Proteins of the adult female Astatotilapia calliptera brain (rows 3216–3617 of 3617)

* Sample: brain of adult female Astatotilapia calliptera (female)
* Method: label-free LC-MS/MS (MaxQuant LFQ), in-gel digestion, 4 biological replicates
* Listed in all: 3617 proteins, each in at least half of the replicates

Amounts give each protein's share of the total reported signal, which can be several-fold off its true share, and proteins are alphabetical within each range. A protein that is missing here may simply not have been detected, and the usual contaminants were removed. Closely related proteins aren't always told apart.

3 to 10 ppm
gene_name	protein_name
abcd2	ATP-binding cassette sub-fami
ABHD17A	alpha/beta hydrolase domain-
ABHD5	abhydrolase domain containing 5
ablim2	actin binding LIM protein family
acot21	acyl-coenzyme A thioesterase
acox3	acyl-CoA oxidase 3, pristanoyl
acp6	acid phosphatase 6, lysophospha
acsl4a	acyl-CoA synthetase long chai
actn3b	actinin alpha 3
adgrb1a	adhesion G protein-coupled recep
adsl	adenylosuccinate lyase
agt	angiotensinogen
AKAP9	A-kinase anchoring protein 9
akt3b	v-akt murine thymoma viral onc
aldh3a2a	fatty aldehyde dehydrogena
alg11	
alg2	ALG2 alpha-1,3/1,6-mannosyltra
alg9	alpha-1,2-mannosyltransferase A
alyref	THO complex subunit 4-like
amer2	APC membrane recruitment protei
ankrd28b	serine/threonine-protein ph
ap1s1	adaptor related protein complex 1
ap3s2	adaptor related protein complex
arf3b	ADP-ribosylation factor 3
arfgef2	ADP ribosylation factor gua
ARHGEF2	rho guanine nucleotide excha
arl6	ADP-ribosylation factor-like pr
arrdc1b	arrestin domain containing 1
asap2a	ArfGAP with SH3 domain, ankyr
asns	asparagine synthetase (glutamin
aspa	aspartoacylase
ATG2B	autophagy related 2B
atl3	atlastin-3-like
atp2b3b	plasma membrane calcium-tra
ATP5MC2	ATP synthase F(0) complex su
atpaf1	ATP synthase mitochondrial F1 c
babam1	BRISC and BRCA1 A complex mem
bace1	beta-secretase 1
bag5	BCL2 associated athanogene 5
bcl2b	BCL2 apoptosis regulator
brcc3	BRCA1/BRCA2-containing complex
C1orf52	chromosome 17 C1orf52 homol
c2cd5	C2 calcium dependent domain con
c3b.2	complement component c3b, tande
c4b	complement 4B (Chido blood grou
c7a	complement component C7-like
C8A	complement C8 alpha chain
C9orf64	chromosome 12 C9orf64 homol
cab39l1	calcium-binding protein 39-l
cand2	cullin-associated and neddylatio
carhsp1	calcium regulated heat stabl
CASTOR1	cytosolic arginine sensor f
cbl	Cbl proto-oncogene
cd36	CD36 molecule
cdk14	cyclin-dependent kinase 14
CELF2	CUGBP Elav-like family member 2
cept1b	choline/ethanolamine phosphot
cetp	cholesteryl ester transfer protei
CHMP1B	charged multivesicular body p
CHORDC1	cysteine and histidine-rich
clic2	chloride intracellular channel
clmn	interaptin-like
commd5	COMM domain containing 5
cplx3b	complexin 3
csnk2a2a	casein kinase II subunit alph
ctif	cap binding complex dependent t
cul2	cullin 2
cul4a	cullin 4A
czib	CXXC motif containing zinc bind
DAB2IP	DAB2 interacting protein
dcakd	dephospho-CoA kinase domain co
dcp1a	decapping mRNA 1A
dcxr	dicarbonyl and L-xylulose reduct
ddx42	DEAD-box helicase 42
dek	protein DEK-like
DENND11	protein LCHN-like
derl1	derlin 1
dgkh	diacylglycerol kinase eta
dhrs1	dehydrogenase/reductase (SDR f
DNAAF5	dynein axonemal assembly fact
dnajc27	DnaJ heat shock protein fam
DOCK3	dedicator of cytokinesis 3
dpcd	protein DPCD-like
DSG2	desmoglein-2-like
dus3l	dihydrouridine synthase 3 like
dut	deoxyuridine triphosphatase
dysf	dysferlin, limb girdle muscular
echdc2	enoyl-CoA hydratase domain-cont
ecpas	Ecm29 proteasome adaptor and s
EHD2	EH domain containing 2
ehhadh	enoyl-CoA hydratase and 3-hyd
eif2b3	eukaryotic translation initia
elfn1b	protein ELFN1-like
elmo1	engulfment and cell motility
elmod2	ELMO domain containing 2
elp4	elongator acetyltransferase com
elp5	elongator acetyltransferase comp
emc3	ER membrane protein complex sub
emc8	ER membrane protein complex subu
ENSACLP00000000356.1	glycerol kinase-like
ENSACLP00000003425.1	nucleolysin TIA-1-like
ENSACLP00000006329.1	phospholipid scramblase 1-like
ENSACLP00000010641.1	alpha-1-antitrypsin homolog
ENSACLP00000011856.1	ras-related C3 botulinum toxin substrate 2
ENSACLP00000014597.1	ictacalcin-like
ENSACLP00000014641.1	ataxin-2-like protein
ENSACLP00000014711.1	uncharacterized LOC113015864
ENSACLP00000015109.1	
ENSACLP00000016490.1	protein tyrosine phosphatase receptor type D
ENSACLP00000017506.1	zinc finger protein 91-like
ENSACLP00000019382.1	alpha-2-macroglobulin-like
ENSACLP00000019604.1	acetyl-coenzyme A synthetase 2-like, mitochondrial
ENSACLP00000020359.1	
ENSACLP00000023197.1	
ENSACLP00000025665.1	
ENSACLP00000026178.1	TLE family member 1, transcriptional corepressor
ENSACLP00000029092.1	
ENSACLP00000029381.1	
ENSACLP00000029970.1	protein shisa-6-like
ENSACLP00000030832.1	
ENSACLP00000031092.1	acid sensing ion channel subunit 1
ENSACLP00000031094.1	uncharacterized oxidoreductase At1g06690, chlor
ENSACLP00000031599.1	cAMP responsive element binding protein 1
ENSACLP00000032091.1	uncharacterized protein KIAA1211-like
ENSACLP00000035606.1	myosin heavy chain 2
ENSACLP00000035746.1	
ENSACLP00000037651.1	LIM and SH3 domain protein 1-like
ENSACLP00000038334.1	
ENSACLP00000041468.1	SEC16 homolog A, endoplasmic reticulum export fac
eps8l2	EPS8 like 2
erap1b	endoplasmic reticulum aminope
erh	enhancer of rudimentary homolog
ero1a	endoplasmic reticulum oxidoreduct
ero1b	endoplasmic reticulum oxidored
es1	es1 protein
f7i	coagulation factor VIIi
fam126a	family with sequence similar
fbxo21	F-box protein 21
FDX1	ferredoxin 1
fibpa	FGF1 intracellular binding prot
fkbp4	FKBP prolyl isomerase 4
fryb	furry homolog b (Drosophila)
fynb	FYN proto-oncogene, Src family
g3bp2	GTPase activating protein (SH3
gabpa	GA binding protein transcript
GARNL3	GTPase activating Rap/RanGAP d
GAS7	growth arrest specific 7
gbf1	golgi brefeldin A resistant gua
gclc	glutamate-cysteine ligase catal
GGACT	gamma-glutamylaminecyclotrans
ggps1	geranylgeranyl diphosphate synt
gldc	glycine decarboxylase
gnsb	N-acetylglucosamine-6-sulfatase-l
gpr158b	probable G-protein coupled
gpr37l1a	prosaposin receptor GPR37L1
grm2a	glutamate metabotropic recepto
gtpbp1	GTP binding protein 1
hectd1	HECT domain E3 ubiquitin prot
hexim1	protein HEXIM-like
HID1	protein HID1-like
hk2	hexokinase-2-like
homer2	homer scaffold protein 2
HOOK3	hook microtubule tethering pro
iba57	iron-sulfur cluster assembly f
ifi35	interferon induced protein 35
impdh2	inosine monophosphate dehydro
ipo9	importin 9
iqgap1	IQ motif containing GTPase activ
islr2	immunoglobulin superfamily con
itga1	integrin subunit alpha 1
itgb1a	integrin subunit beta 1
itgb2	integrin beta-2-like
jpt1a	jupiter microtubule associated
kcnma1a	potassium calcium-activated
KCTD15	BTB/POZ domain-containing pro
KIF2A	kinesin family member 2A
KIRREL3	kirre like nephrin family ad
lamc1	laminin, gamma 1
lamp2	lysosomal associated membrane p
lamtor5	late endosomal/lysosomal ad
lars2	leucyl-tRNA synthetase 2, mitoch
LGALS2	galectin-2-like
lgals8a	galectin-8-like
lgi2b	leucine-rich repeat LGI family
lipea	lipase, hormone-sensitive a
lpgat1	lysophosphatidylglycerol acy
lrfn5b	leucine-rich repeat and fibron
lsm1	LSM1 homolog, mRNA degradation
luzp1	leucine zipper protein 1
lypla1	lysophospholipase 1
lyrm5a	electron transfer flavoprotei
m6pr	mannose-6-phosphate receptor, c
maip1	matrix AAA peptidase interacti
mboat1	membrane bound O-acyltransfera
mob2a	MOB kinase activator 2
mpzl1l	myelin protein zero-like prot
msi2a	musashi RNA binding protein 2
mtrex	Mtr4 exosome RNA helicase
mybphb	myosin-binding protein H-like
myom2a	myomesin 2a
nagk	N-acetylglucosamine kinase
nat14	N-acetyltransferase 14 (putat
nelfb	negative elongation factor compl
neu3.1	neuraminidase 3
ngef	neuronal guanine nucleotide exc
nid1a	nidogen 1
nid2a	nidogen 2
nrip2	nuclear receptor interacting p
nsun2	NOP2/Sun RNA methyltransferas
nucb2a	nucleobindin-2-like
numb	NUMB endocytic adaptor protein
nup160	nucleoporin 160
nup214	nucleoporin 214
nup50	nucleoporin 50
NUP54	nucleoporin 54
nup85	nucleoporin 85
nup88	nucleoporin 88
olfm1a	olfactomedin 1
opa3	outer mitochondrial membrane lip
paip1	poly(A) binding protein inter
pak2b	p21 (RAC1) activated kinase 2
parn	poly(A)-specific ribonuclease
parp1	poly (ADP-ribose) polymerase 1
pars2	prolyl-tRNA synthetase 2, mit
pbdc1	polysaccharide biosynthesis dom
pbxip1a	pre-B-cell leukemia transcri
pcdh11	protocadherin-11 X-linked-lik
pcmtd1	protein-L-isoaspartate (D-asp
pcyox1	prenylcysteine oxidase 1
pdlim2	PDZ and LIM domain protein 2
pef1	penta-EF-hand domain containing
pelo	pelota mRNA surveillance and rib
pfas	phosphoribosylformylglycinamidin
pfdn4	prefoldin subunit 4
pglyrp2	N-acetylmuramoyl-L-alanine am
phf5a	PHD finger protein 5A
PLBD2	phospholipase B domain contain
plekhb2	pleckstrin homology domain con
pnn	pinin, desmosome associated prot
ppap2d	phospholipid phosphatase 3-li
ppil3	peptidylprolyl isomerase (cyc
ppp1r8b	protein phosphatase 1 regul
ppp1r9a	protein phosphatase 1 regula
prkci	protein kinase C iota
prpf40a	PRP40 pre-mRNA processing fa
psma6l	proteasome subunit alpha type
ptena	phosphatidylinositol 3,4,5-tri
ptpn5	protein tyrosine phosphatase no
ptpra	protein tyrosine phosphatase r
ptprc	protein tyrosine phosphatase
PURB	transcriptional activator protein
pvalb9	parvalbumin, thymic-like
pygma	glycogen phosphorylase, muscl
rab30	RAB30, member RAS oncogene fami
rab34a	RAB34, member RAS oncogene f
rab3ip	RAB3A interacting protein
ralba	ras-related protein Ral-B
RANBP2	E3 SUMO-protein ligase RanBP2
RELN	reelin
rftn2	raftlin family member 2
rptor	regulatory associated protein of
rpz2	uncharacterized LOC113015356
rras	ras-related protein R-Ras-like
rrbp1a	ribosome binding protein 1
scd	stearoyl-CoA desaturase (delta-9
scfd2	sec1 family domain containing 2
sec14l8	SEC14-like lipid binding 8
sec22ba	vesicle-trafficking protein
sec23ip	SEC23 interacting protein
serpind1	serpin family D member 1
setd3	SET domain containing 3, acti
sez6a	seizure protein 6 homolog
sf3b5	splicing factor 3b subunit 5
SH2B2	SH2B adaptor protein 2
sh3kbp1	SH3 domain containing kinase
si:ch211-114c17.1	pre-mRNA-processin
si:ch211-122f10.4	lysosomal protecti
si:ch211-130m23.3	single stranded D
si:ch73-61d6.3	occludin-like
si:dkey-103j14.5	isoaspartyl peptid
si:dkey-165n16.1	thiosulfate sulfur
si:rp71-19m20.1	chromosome 8 C10orf88
sik3	SIK family kinase 3
sipa1l1	signal-induced proliferatio
SLC12A6	solute carrier family 12 memb
slc17a7a	vesicular glutamate transpor
SLITRK1	SLIT and NTRK like family me
slka	STE20 like kinase
SMAP1	stromal membrane-associated prote
smpdl3a	sphingomyelin phosphodieste
snrnp40	small nuclear ribonucleoprot
snx24	sorting nexin 24
soga3a	protein SOGA3-like
spcs1	signal peptidase complex subun
spryd7b	SPRY domain containing 7
stam2	signal transducing adaptor mole
stk11	serine/threonine kinase 11
stk24b	serine/threonine kinase 24
stk39	serine/threonine kinase 39
stub1	STIP1 homology and U box-contai
stx6	syntaxin 6
supt6h	SPT6 homolog, histone chaper
swap70a	switching B cell complex subu
sycp3	synaptonemal complex protein 3
syt6a	synaptotagmin-6-like
TANC2	tetratricopeptide repeat, ankyrin
tbrg4	transforming growth factor be
tcea1	transcription elongation fact
TCERG1	transcription elongation regu
tecpr1a	tectonin beta-propeller repe
TENM2	teneurin transmembrane protein
tgm2l	protein-glutamine gamma-glutam
timm8a	translocase of inner mitochond
tmem161a	transmembrane protein 161A
tmem214	transmembrane protein 214
tmem30aa	cell cycle control protein 5
tmem53	transmembrane protein 53
tnpo3	transportin 3
tom1	target of Myb protein 1-like
tp53i11b	tumor protein p53 inducible
tp53rk	TP53 regulating kinase
tpk1	thiamin pyrophosphokinase 1
tpm4a	tropomyosin 4
trappc10	trafficking protein particle
trappc13	trafficking protein particl
TSC22D3	TSC22 domain family protein
ttc38	tetratricopeptide repeat domain
uap1	UDP-N-acetylglucosamine pyrophosp
uap1l1	UDP-N-acetylhexosamine pyrophosp
ubap2b	ubiquitin-associated protein
ube2d1a	ubiquitin-conjugating enzym
uggt2	UDP-glucose glycoprotein gluc
usp12b	ubiquitin specific peptidase
vkorc1l1	vitamin K epoxide reductase
vps35l	VPS35 endosomal protein sortin
wasf3b	WASP family member 3b
wdr26a	WD repeat-containing protein 26
wdr82	WD repeat domain 82
XKR4	XK related 4
xrcc5	X-ray repair cross complement
xylb	xylulokinase
yars2	tyrosyl-tRNA synthetase 2
YY1	YY1 transcription factor a
zbtb8os	zinc finger and BTB domain
znf207b	zinc finger protein 207

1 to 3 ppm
gene_or_accession	protein
ace	angiotensin I converting enzyme
ADGRL3	adhesion G protein-coupled rec
ankrd44	ankyrin repeat domain 44
c1r	complement component 1, r subco
clcn4	chloride channel, voltage-sens
coa5	cytochrome c oxidase assembly
coq8aa	atypical kinase COQ8A, mitochon
ctnnbl1	catenin beta like 1
cyp27a7	sterol 26-hydroxylase, mitoc
dennd6aa	DENN/MADD domain containing
dhps	deoxyhypusine synthase
dixdc1a	dixin-A-like
EIF4G1	eukaryotic translation initia
elavl2	ELAV like RNA binding protein
elp3	elongator acetyltransferase co
ENSACLP00000000885.1	
ENSACLP00000009279.1	small ubiquitin-related modifier 2-like
ENSACLP00000013069.1	CD74 molecule
ENSACLP00000020135.1	serine/arginine repetitive matrix protein 2-like
ENSACLP00000025880.1	glutamine rich 2
ENSACLP00000027273.1	armadillo repeat-containing protein 1-like
ENSACLP00000029403.1	
exoc1	exocyst complex component 1
fuca1.2	alpha-L-fucosidase 1
fuca2	alpha-L-fucosidase 2
gpt2l	alanine aminotransferase 2-lik
grm4	glutamate metabotropic receptor 4
hdac8	phosphorylase kinase regulatory
heatr5b	HEAT repeat containing 5B
ik	IK cytokine
itpr1b	inositol 1,4,5-trisphosphate
JUP	junction plakoglobin-like
mindy3	MINDY lysine 48 deubiquitina
mybpc2b	myosin-binding protein C, fas
nedd4l	NEDD4 like E3 ubiquitin prote
ngly1	N-glycanase 1
notch3	neurogenic locus notch homolog
oxsm	3-oxoacyl-ACP synthase, mitoch
parp4	poly(ADP-ribose) polymerase fami
pi4kab	phosphatidylinositol 4-kinas
ppp1r9ba	protein phosphatase 1, regu
rbbp5	RB binding protein 5, histone
rhot2	ras homolog family member T2
sez6l	seizure related 6 homolog like
slc6a22.1	solute carrier family 6 me
SPAG9	C-Jun-amino-terminal kinase-int
ssuh2rs1	protein SSUH2 homolog
stx18	syntaxin 18
tab1	TGF-beta activated kinase 1/MAP
TBC1D13	TBC1 domain family member 13
thoc7	THO complex 7
TMEM63B	CSC1-like protein 2
tubgcp2	tubulin gamma complex associat
washc4	WASH complex subunit 4

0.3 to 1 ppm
gene_or_accession	name
ENSACLP00000004755.1	LIM domain and actin-binding protein 1-like
ENSACLP00000010465.1	homer protein homolog 3-like
ENSACLP00000020263.1	